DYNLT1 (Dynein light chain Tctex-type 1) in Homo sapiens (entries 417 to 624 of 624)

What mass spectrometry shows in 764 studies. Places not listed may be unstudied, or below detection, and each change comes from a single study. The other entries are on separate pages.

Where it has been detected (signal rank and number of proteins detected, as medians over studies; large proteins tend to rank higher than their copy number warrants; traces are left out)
Caco-2 cells (Homo sapiens with Severe acute respiratory syndrome coronavirus 2) | rank 3400 of 5200 (3 studies, 3300 to 3900)
lung adenocarcinoma cells | rank 3900 of 7100 (2 studies, 2700 to 5100)
U1 cells (Homo sapiens with Human immunodeficiency virus 1) | rank 3700 of 6400 (1 study)
ovarian clear cell carcinoma cells | rank 3700 of 6100 (1 study)
AML blasts | rank 3600 of 5800 (2 studies, 3100 to 4100)
Huh7 cells (Homo sapiens with MERS coronavirus) | rank 3900 of 6900 (1 study)
trophoblast stem cells | rank 3400 of 5200 (2 studies, 2800 to 4000)
cerebral cortex | rank 3700 of 6200 (2 studies, 3500 to 3900)
WM239A cells | rank 4000 of 7200 (1 study)
gastric cancer cell lines | rank 4100 of 7500 (1 study)
kidney cortex | rank 3200 of 4600 (2 studies, 2200 to 4300)
astrocytes (Homo sapiens with Human immunodeficiency virus 1 with Severe acute respiratory syndrome coronavirus 2) | rank 3600 of 5600 (1 study)
LM3 cells | rank 3500 of 5300 (1 study)
HPAF-II cells | rank 3400 of 4900 (1 study)
cervical squamous cell carcinoma cells | rank 3800 of 6300 (1 study)
pancreatic tumor | rank 4400 of 8200 (2 studies, 4100 to 4700)
hepatic stellate cells | rank 3900 of 6400 (1 study)
AML cells | rank 3700 of 6000 (1 study)
pancreas | rank 3600 of 5500 (2 studies, 2900 to 4200)
LS174T cells | rank 3700 of 6000 (1 study)
ARPE-19 cells | rank 3900 of 6600 (2 studies, 2700 to 5200)
iPSC-derived neuronal cells | rank 4200 of 7600 (1 study)
KYSE-270 cells | rank 4400 of 8300 (1 study)
transplanted colon organoids | rank 4000 of 6700 (1 study)
Hs 578T cells | rank 3700 of 5800 (1 study)
tumor pericytes | rank 3700 of 5600 (1 study)
luminal progenitor cells | rank 3700 of 5800 (1 study)
TT cells | rank 4400 of 8100 (1 study)
LNCaP cells | rank 4000 of 6700 (3 studies, 2500 to 4300)
HCCLM3 cells | rank 3800 of 5800 (1 study)
A375 cells | rank 4100 of 6800 (2 studies, 2400 to 5900)
KG-1a cells | rank 3900 of 6000 (1 study)
OVCAR-3 cells | rank 4300 of 7300 (3 studies, 1000 to 4500)
U937 cells | rank 4000 of 6400 (3 studies, 2200 to 4600)
breast | rank 4300 of 7300 (1 study)
QBI-293 cells | rank 4200 of 7000 (1 study)
MelJuSo cells | rank 4200 of 6700 (1 study)
cultured cancer cells | rank 4700 of 8300 (1 study)
LM2 cells | rank 4300 of 7100 (1 study)
testis | rank 3900 of 5700 (1 study)
induced hepatocytes | rank 3900 of 5900 (1 study)
MRC-5 cells (Homo sapiens with Simian adenovirus Y25 with Severe acute respiratory syndrome coronavirus 2) | rank 4000 of 5900 (1 study)
OCI-AML2 cells | rank 4000 of 6100 (1 study)
Hep3B2.1-7 cells | rank 4200 of 6600 (1 study)
Kasumi-1 cells | rank 4000 of 5900 (1 study)
pluripotent stem cells | rank 4000 of 5600 (1 study)
A549-hACE2 cells | rank 4300 of 6700 (1 study)
SW1990 cells | rank 4400 of 7000 (1 study)
HFFF-TERT fibroblasts (Homo sapiens with human cytomegalovirus) | rank 4500 of 7300 (1 study)
HFFF2 cells (Homo sapiens with Human betaherpesvirus 5) | rank 4400 of 6800 (1 study)
UT-7 cells | rank 4100 of 5900 (1 study)
A549-hACE2 cells (Homo sapiens with Severe acute respiratory syndrome coronavirus 2) | rank 4400 of 6700 (1 study)
OV231 cells | rank 4600 of 7200 (1 study)
HFFF2 cells | rank 4400 of 6700 (1 study)
skin organoid epidermis | rank 4600 of 7100 (1 study)
SNU-C5 cells (Homo sapiens with Escherichia coli) | rank 5200 of 9100 (1 study)
dermal microvascular endothelial cells | rank 4400 of 6500 (1 study)
iPSC-derived retinal pigment epithelium | rank 4800 of 7600 (1 study)
1BR3-hTERT cells | rank 4800 of 7400 (1 study)
mesangial cells | rank 4600 of 6800 (1 study)
SNU-C5 cells | rank 5000 of 8000 (1 study)
colon goblet cells | rank 4600 of 6800 (1 study)
GAMG cells | rank 4900 of 7400 (1 study)
cancer cell lines | rank 4600 of 6600 (1 study)
NALM-6 cells | rank 5200 of 8100 (1 study)
KBM-7 cells | rank 5300 of 7500 (1 study)
kidney tubular epithelial cells | rank 6100 of 9200 (1 study)
prefrontal cortex | rank 5900 of 8500 (1 study)

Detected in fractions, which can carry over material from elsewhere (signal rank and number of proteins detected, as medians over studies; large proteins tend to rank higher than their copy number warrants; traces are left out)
NGP cells, plasma membrane | rank 620 of 5500 (1 study)
HEK293F cells, cytoplasm | rank 800 of 5700 (1 study)
IMR-90 cells, insoluble fraction | rank 980 of 7300 (1 study)
IMR-90 cells, soluble fraction | rank 1000 of 7100 (1 study)
NB-EBC1 cells, plasma membrane | rank 920 of 5000 (1 study)
MDA-MB-231 cells, cytosol | rank 920 of 4200 (1 study)
IMR-5 cells, plasma membrane | rank 960 of 4500 (1 study)
U2OS cells, mitochondrial membranes | rank 880 of 3600 (1 study)
NLF cells, plasma membrane | rank 990 of 4300 (1 study)
neuroblastoma xenograft, plasma membrane | rank 1000 of 4400 (1 study)
BEAS-2B cells, nucleus | rank 980 of 3600 (1 study)
SK-N-BE(2)-C cells, plasma membrane | rank 1200 of 4900 (1 study)

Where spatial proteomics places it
nucleus (UniProt gives Golgi and cytoplasm) | U2OS cells, Flp-In 293 cells
cytosol | NCI-H2009 cells
nucleus/chromatin (UniProt gives Golgi and cytoplasm) | U2OS cells

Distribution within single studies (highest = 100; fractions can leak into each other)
biliary tract cancer cell lines 100, pleura cancer cell lines 89, soft tissue cancer cell lines 82, autonomic ganglia cancer cell lines 67, down to skin cancer cell lines 33
MN-60 cells 100, 380 cells 91, TMD5 cells 90, NALL-1 cells 89, down to REH cells 31
embryonic stem cells 100, foreskin fibroblasts 77, 2102Ep cells 36
Huh7 cells 100, PH5CH hepatocytes 63, PLC/PRF/5 cells 61, HepG2 cells 55, down to SNU-182 cells 32
NCI-H2030 cells 100, LPS141 cells 56, BLM cells 48, SK-MEL-147 cells 42, down to SK-MEL-2 cells 16
HPAC cells 100, PANC-1 cells 74, SW1990 cells 29, MIA PaCa-2 cells 29, down to Panc 10.05 cells 6
Huh7 cells 100, PH5CM-LTb1 cells 83, PH5CH cells 62, PLC/PRF/5 cells 60, down to SNU-182 cells 32
SH-SY5Y cells 100, NLF cells 63, NBL-S cells 48
SK-OV-3 cells 100, KURAMOCHI cells 83, NIH:OVCAR-3 cells 74, ES-2 cells 73, down to OVSAHO cells 31

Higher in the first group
EBV infection (2 days) vs uninfected [primary B cells isolated from human peripheral blood and cultured]: 2.2-fold (n=3)
EBV infection (4 days) vs uninfected [primary B cells isolated from human peripheral blood and cultured]: 4.5-fold (n=3)
EBV infection (7 days) vs uninfected [primary B cells isolated from human peripheral blood and cultured]: 5.4-fold (n=3)
EBV infection (14 days) vs uninfected [primary B cells isolated from human peripheral blood and cultured]: 6-fold (n=3)
EBV infection (28 days) vs uninfected [primary B cells isolated from human peripheral blood and cultured]: 5.3-fold (n=3)
SARS-CoV-2 infection (24 h) vs mock [human Calu-3 cells]: 1.3-fold (n=3)
development group (neonates and infants) vs children and adults [brain microvessels isolated from post-mortem human cortex]: 3.5-fold (n=10)
day 43 vs day 0 of differentiation [human cerebral organoids derived from stem cells]: 1.8-fold (n=4)
day 70 vs day 0 of differentiation [human cerebral organoids derived from stem cells]: 2.2-fold (n=4)
day 120 vs day 0 of differentiation [human cerebral organoids derived from stem cells]: 2.5-fold (n=4)
neurons vs neural progenitor cells [cortical neurons differentiated from human induced pluripotent stem cells vs neural progenitor cells differentiated from human induced pluripotent stem cells]: 1.9-fold (n=6)
14 days of differentiation (PBS) vs undifferentiated [human neural stem cells differentiated in culture for 14 days vs human neural stem cells in culture]: 1.5-fold (n=3)
30 days of differentiation vs undifferentiated stem cells [human neocortex-derived neuroepithelial stem cell cultures]: 3.7-fold (n=3)
60 days of differentiation vs undifferentiated stem cells [human neocortex-derived neuroepithelial stem cell cultures]: 4.1-fold (n=3)
90 days of differentiation vs undifferentiated stem cells [human neocortex-derived neuroepithelial stem cell cultures]: 5.4-fold (n=3)
120 days of differentiation vs undifferentiated stem cells [human neocortex-derived neuroepithelial stem cell cultures]: 2.2-fold (n=2)
embryoid bodies vs iPSCs [embryoid bodies differentiated from human hi12 iPSCs vs human hi12 induced pluripotent stem cells]: 1.3-fold (n=3)
auranofin vs untreated control [human HCT116 colorectal carcinoma cells]: 1.7-fold (n=3)
MG132 vs DMSO in cysteine-free medium [human HEK293T cells]: 2-fold (n=4)
venetoclax-azacitidine resistant subline vs parental [human HL-60 acute myeloid leukemia cells]: 2-fold (n=4)
Inflachromene (5 days) vs untreated [proliferative early-passage human IMR90 lung fibroblasts]: 1.8-fold (n=3)
Ngn2-induced neurons (18 days) vs hiPSCs [human hiPSC-derived Ngn2-induced neurons vs human hiPSCs]: 2.9-fold (n=2)
day 1 vs day 0 of neuronal differentiation [H9 human embryonic stem cells differentiating into induced neurons by NGN2 induction]: 1.3-fold (n=2)
day 2 vs day 0 of neuronal differentiation [H9 human embryonic stem cells differentiating into induced neurons by NGN2 induction]: 1.5-fold (n=2)
day 4 vs day 0 of neuronal differentiation [H9 human embryonic stem cells differentiating into induced neurons by NGN2 induction]: 1.3-fold (n=2)
day 8 vs day 0 of neuronal differentiation [H9 human embryonic stem cells differentiating into induced neurons by NGN2 induction]: 1.4-fold (n=2); this study has 2 more such comparisons
9 days of differentiation vs undifferentiated iPSCs [human iPSC-derived NGN2-induced glial-free excitatory neurons (igNeurons) differentiated from iPSCs]: 4-fold (n=3)
day 40 neurons vs undifferentiated iPSCs [human iPSC-derived NGN2-induced glial-free excitatory neurons (igNeurons) differentiated from iPSCs]: 2.8-fold (n=3)
day 7 of neuronal induction vs undifferentiated iPSCs [human iPSC-derived cells carrying doxycycline-inducible NGN2, cultured feeder-free]: 4.8-fold (n=3)
day 14 of neuronal induction vs undifferentiated iPSCs [human iPSC-derived cells carrying doxycycline-inducible NGN2, cultured feeder-free]: 3.5-fold (n=3)
day 60 vs day 5 of maturation, cTnC D65A mutant [human iPSC-derived cardiomyocytes]: 2.2-fold (n=3)
day 7 of neuronal differentiation vs undifferentiated iPSCs [human KOLF2.1J iPSCs differentiated into neurons in culture]: 2.5-fold (n=5)
day 10 of neuronal differentiation vs undifferentiated iPSCs [human KOLF2.1J iPSCs differentiated into neurons in culture]: 2.9-fold (n=5)
day 14 of neuronal differentiation vs undifferentiated iPSCs [human KOLF2.1J iPSCs differentiated into neurons in culture]: 2.4-fold (n=5)
day 21 of neuronal differentiation vs undifferentiated iPSCs [human KOLF2.1J iPSCs differentiated into neurons in culture]: 2.8-fold (n=5)
day 28 of neuronal differentiation vs undifferentiated iPSCs [human KOLF2.1J iPSCs differentiated into neurons in culture]: 1.9-fold (n=5)
day 3 vs day 0 of doxycycline-induced NGN3 differentiation [human NGN3-inducible iPSC-derived neurons (NGN3m line) differentiated in culture]: 2-fold (n=3)
day 5 vs day 0 of doxycycline-induced NGN3 differentiation [human NGN3-inducible iPSC-derived neurons (NGN3m line) differentiated in culture]: 3.3-fold (n=3)
day 5 vs day 3 of doxycycline-induced NGN3 differentiation [human NGN3-inducible iPSC-derived neurons (NGN3m line) differentiated in culture]: 1.5-fold (n=3)
imatinib-resistant ImR vs parental K562, both drug-free [human K562 chronic myeloid leukemia cells and their imatinib-resistant derivative ImR]: 1.6-fold (n=4)
day 34 vs day 22 of differentiation [kidney organoids differentiated from human induced pluripotent stem cells]: 1.8-fold (n=3)
MALAT1 knockdown vs negative control [human LM3 hepatocellular carcinoma cells]: 1.7-fold (n=3)
day 15 of differentiation vs day 0, wild type [human LUHMES cells differentiated towards neurons in culture]: 3.9-fold (n=3)
long-term estrogen-deprived (LTED) vs parental, both serum-starved and unstimulated [human MCF7 breast cancer cells]: 1.7-fold (n=3)
long-term estrogen-deprived (LTED) cells in their own estrogen-free medium vs parental cells in normal medium [human MCF7 breast cancer cells]: 1.8-fold (n=3)
long-term estrogen deprivation vs parental regular medium [human MCF7 breast cancer cells]: 1.7-fold (n=3)
neural progenitor cells vs pluripotent stem cells [neural progenitor cells differentiated from human induced pluripotent stem cells vs human induced pluripotent stem cells]: 2.1-fold (n=6)
day 21 neural stem cells vs day 0 iPSCs [3D neural stem cell spheroids derived from human SBAD2 iPSCs by neural induction vs human SBAD2 induced pluripotent stem cells]: 1.9-fold (n=5)
radioresistant OE33R vs parental radiosensitive OE33P [human OE33 oesophageal adenocarcinoma cells]: 2.5-fold (n=4)
pancreatic ductal adenocarcinoma vs normal [formalin-fixed paraffin-embedded pancreas tissue from people]: 1.7-fold (n=9)
long-term zinc treatment vs untreated [human PC-3 prostate cancer cells]: 1.7-fold (n=3)
day 8 vs day 0 of neuronal induction, 2D culture [human ReNcell neural stem cells differentiated into neurons]: 1.6-fold (n=2)
48 h after enzymatic dissociation vs undissociated monolayer [human induced pluripotent stem cell-derived retinal pigment epithelium monolayers]: 1.6-fold (n=3)
palbociclib alone (enlarged) vs palbociclib plus Torin1 for 6 days [human RPE1 cells arrested in G1 with palbociclib]: 1.4-fold (n=3)
enlarged cells vs contact-inhibited cells, both in palbociclib for 6 days [human RPE1 cells arrested in G1 with palbociclib]: 1.5-fold (n=3)
CDS2 knockout vs control sgRNA [human SK-MEL-2 melanoma cells]: 1.6-fold (n=4)
periprosthetic joint infection vs non-infectious arthroplasty failure [sonicate fluid from arthroplasty components removed at revision surgery from people]: 2.7-fold (n=24)
day 60 vs day 40 [intact dorsal forebrain-enriched telencephalic organoids grown from human H9 embryonic stem cells]: 1.4-fold (n=3)
DON plus prostratin vs untreated [human U937 promonocytic cells]: 1.3-fold (n=3)
miR-141 overexpression vs scrambled control [human WPMY-1 prostate stromal cells]: 1.7-fold (n=3)

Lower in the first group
riboflavin-deficient vs 1 µM riboflavin medium, 144 h [human A375 melanoma cells]: 1.6-fold (n=5)
NS1 G184R vs NS1 G184 virus (dsRNA-binding mutant, F103/M106 background) [human A549 cells]: 1.6-fold (n=6)
MDM2 knockout vs non-targeting control, both infected with SARS-CoV-2 [human A549 lung adenocarcinoma cells expressing ACE2 and H2B-mRFP, infected with SARS-CoV-2]: 1.5-fold (n=4)
FBL knockdown vs scrambled control, 96 h [cultured human cells]: 1.6-fold (n=3)
5 µM FRB44 vs untreated [patient-derived GNS166 glioma stem cells cultured as adherent neural stem cell cultures]: 1.6-fold (n=4)
day 12 of hepatogenic differentiation vs day 0 undifferentiated [human induced pluripotent stem cells undergoing hepatogenic differentiation]: 2.1-fold (n=4)
day 12 of HC3X differentiation vs day 0 undifferentiated [human induced pluripotent stem cells undergoing hepatogenic differentiation]: 1.6-fold (n=4)
day 20 of HC3X differentiation vs day 0 undifferentiated [human induced pluripotent stem cells undergoing hepatogenic differentiation]: 1.8-fold (n=4)
narciclasine (24 h) vs DMSO [human HMC3 microglial cells]: 2-fold (n=3)
day 4 of differentiation vs day 0 iPSCs [human Ff-I01 iPSCs differentiated into hepatocyte-like cells in 2D culture]: 1.4-fold (n=2)
day 7 of differentiation vs day 0 iPSCs [human Ff-I01 iPSCs differentiated into hepatocyte-like cells in 2D culture]: 2.6-fold (n=3)
day 9 of differentiation vs day 0 iPSCs [human Ff-I01 iPSCs differentiated into hepatocyte-like cells in 2D culture]: 2.5-fold (n=3)
day 11 of differentiation vs day 0 iPSCs [human Ff-I01 iPSCs differentiated into hepatocyte-like cells in 2D culture]: 2.5-fold (n=3); this study has 3 more such comparisons
chronic BRAF-inhibitor resistant vs parental, both DMSO-treated [human K029A melanoma cells]: 3.1-fold (n=3)
differentiation day 4 (96 h) vs proliferating myoblasts (day -1) [immortalized human KM155C25 skeletal muscle satellite cells]: 1.3-fold (n=3)
LNCaP prostate cancer cells vs benign RWPE-1 cells, both in MEM [human LNCaP prostate cancer cells vs human RWPE-1 benign prostate epithelial cells]: 1.7-fold (n=3)
CAF-induced MDSC vs immature dendritic cells [monocyte-derived myeloid cells from healthy human blood donors]: 1.8-fold (n=3)
day 59 duct-like organoids vs day 13 pancreatic progenitors [pancreatic cells differentiated in vitro from human embryonic stem cell line HUES8]: 1.4-fold (n=3)
5 uM brequinar (24 h) vs DMSO [human PaTu-8902 pancreatic cancer cells]: 1.3-fold (n=3)
500 nM brequinar (7 days) vs DMSO [human PaTu-8902 pancreatic cancer cells]: 1.6-fold (n=3)
5 uM brequinar (7 days) vs DMSO [human PaTu-8902 pancreatic cancer cells]: 1.4-fold (n=3)
PC3 prostate cancer cells vs benign RWPE-1 cells, both in MEM [human PC3 prostate cancer cells vs human RWPE-1 benign prostate epithelial cells]: 2-fold (n=3)
JNJ-64619178 plus indisulam (96 h) vs DMSO [human PSN1 pancreatic cancer cells]: 1.8-fold (n=8)
MZ1-resistant vs parental [human SUM159 breast cancer cells]: 2-fold (n=4)
Pladienolide B (1.5 nM, 48 h) vs untreated [human SW620 colorectal adenocarcinoma cells]: 1.4-fold (n=3)
TNF plus cycloheximide (24 h) vs before treatment [culture supernatant of human THP-1 cells]: 2.3-fold (n=4)
CPSF6 knockdown vs non-silencing control, both at 32 °C [human U-2 OS osteosarcoma cells]: 1.6-fold (n=4)
TBXT-inhibiting DARPin D4 vs control DARPin E3_5, both with non-targeting sgRNA [human UM-Chor1 chordoma cells expressing Cas9]: 1.9-fold (n=3)
TBXT-inhibiting DARPin D4 vs control DARPin E3_5, both with IGFBP3 knockout [human UM-Chor1 chordoma cells expressing Cas9]: 1.9-fold (n=3)
TA shRNA knockdown vs no knockdown, both with doxycycline for 9 days [human WaGa Merkel cell carcinoma cells]: 1.5-fold (n=3)

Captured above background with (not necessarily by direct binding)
FLAG-AK2 pull-down vs empty vector pull-down, both SDA crosslinked in cells [anti-FLAG pull-downs from human 293 cells transfected with FLAG-AK2 vs anti-FLAG pull-downs from human 293 cells transfected with empty vector]: 2.3-fold (n=3)
3xFLAG-AMBRA1 pull-down vs 3xFLAG alone [anti-FLAG pull-downs from human BT-12 atypical teratoid rhabdoid tumor cells]: 2.7-fold (n=5)
Sid bait pull-down vs resin without bait, untreated cells [Sid-bait resin pull-downs from human cultured cells]: quantified only in untreated, Sid (n=3)
Sid bait pull-down vs resin without bait, monensin-treated cells [Sid-bait resin pull-downs from human cultured cells]: quantified only in monensin, Sid (n=3)
NDUFA9 pull-down vs mitochondrial-targeted control, empty vector, DMSO [streptavidin pull-downs of mitochondrial fractions from human cultured cells expressing TurboID (BF) fusions]: 9.1-fold (n=3)
ATP5A pull-down vs mitochondrial-targeted control, empty vector, DMSO [streptavidin pull-downs of mitochondrial fractions from human cultured cells expressing TurboID (BF) fusions]: 5.6-fold (n=3)
RPAP3 BioID vs EGFP BioID, with FBS [streptavidin pull-downs of BioID-labelled proteins from human Flp-In T-REx 293 cells]: 2.5-fold (n=3)
RPAP3 BioID vs EGFP BioID, starvation [streptavidin pull-downs of BioID-labelled proteins from human Flp-In T-REx 293 cells]: 2-fold (n=3)
UXT BioID vs EGFP BioID, with FBS [streptavidin pull-downs of BioID-labelled proteins from human Flp-In T-REx 293 cells]: 5.3-fold (n=3)
UXT BioID vs EGFP BioID, starvation [streptavidin pull-downs of BioID-labelled proteins from human Flp-In T-REx 293 cells]: 4.4-fold (n=3)
PSMA4-miniTurbo pull-down vs miniTurbo-only control pull-down, both untreated [streptavidin pull-downs of biotinylated proteins from human HEK293 (Flp-In T-REx) cells expressing PSMA4-miniTurbo vs streptavidin pull-downs of biotinylated proteins from human HEK293 (Flp-In T-REx) cells expressing miniTurbo alone]: 3.1-fold (n=4)
anti-CCT3 IP vs mock IgG IP, cytoplasmic fraction [pull-downs from the cytoplasmic fraction of DSP-crosslinked human HEK293-F cells]: quantified only in cytoplasm CCT3 (n=4)
PRICKLE2 miniTurboID vs miniTurboID alone [streptavidin pull-downs of biotinylated proteins from human HEK293 T-REx cells expressing miniTurboID-V5]: 3.2-fold (n=5)
STAT1-TurboID vs TurboID-GFP, no IFN-α2 [streptavidin pull-downs of biotinylated proteins from human MRC-5/hTERT lung fibroblasts expressing TurboID fusions]: quantified only in STAT1 0 min (n=3)
STAT1-TurboID vs TurboID-GFP, both with IFN-α2 for 20 min [streptavidin pull-downs of biotinylated proteins from human MRC-5/hTERT lung fibroblasts expressing TurboID fusions]: quantified only in STAT1 20 min (n=3)
GFP-WDR34 wild type pull-down vs GFP alone [GFP-trap pull-downs from human RPE1 WDR34-knockout cells stably expressing GFP-tagged proteins, after DSP cross-linking]: 9.5-fold (n=3)
GFP-WDR34 wild type pull-down vs GFP alone [GFP-Trap pull-downs from human RPE1 WDR34 knockout cells stably expressing GFP-tagged proteins]: 3.2-fold (n=2)

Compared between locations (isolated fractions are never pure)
embryonal carcinoma cells vs foreskin fibroblasts [Homo sapiens]: 1.9-fold lower (n=3)
nucleus vs cytosol, resting cells [Homo sapiens CD4+ T cells]: 1.9-fold lower (n=3)
membrane/organelle fraction vs cytosol, resting cells [Homo sapiens CD4+ T cells]: 4.4-fold lower (n=3)
nuclear fraction vs cytoplasmic fraction [Homo sapiens HEK293F cells]: 3-fold lower (n=4)
KURAMOCHI vs OVSAHO cells [Homo sapiens]: 2.7-fold higher (n=6)
KURAMOCHI vs CAOV3 cells [Homo sapiens]: 2.2-fold higher (n=6)
nucleus vs cytosol [human neural stem cells]: 1.7-fold lower (n=4)
extracellular vesicles vs whole cell lysate [Homo sapiens trophectoderm stem cells]: 1.6-fold higher (n=6)

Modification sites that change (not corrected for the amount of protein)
K56 ubiquitination (GlyGly-Lys) (P63172): SARS-CoV-2 infection (24 h) vs mock [human A549-ACE2 cells]: 3-fold lower (n=4)